Title: 60S ribosomal protein L6 (RPL6) in Equus caballus [A0A9L0T3L1]

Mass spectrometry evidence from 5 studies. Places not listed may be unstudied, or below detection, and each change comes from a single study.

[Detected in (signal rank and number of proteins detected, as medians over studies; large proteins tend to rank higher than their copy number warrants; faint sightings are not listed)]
- articular cartilage — rank 120 of 3000 (1 study)
- dental pulp — rank 220 of 880 (1 study)
- deep digital flexor tendon — rank 970 of 3900 (1 study)
- common digital extensor tendon — rank 1200 of 3800 (1 study)
- superficial digital flexor tendon — rank 1300 of 4600 (1 study)
- left atrium — rank 1100 of 2800 (2 studies, 760 to 1500)
- right atrium — rank 1800 of 3000 (1 study)
- left ventricle — rank 1800 of 2700 (1 study)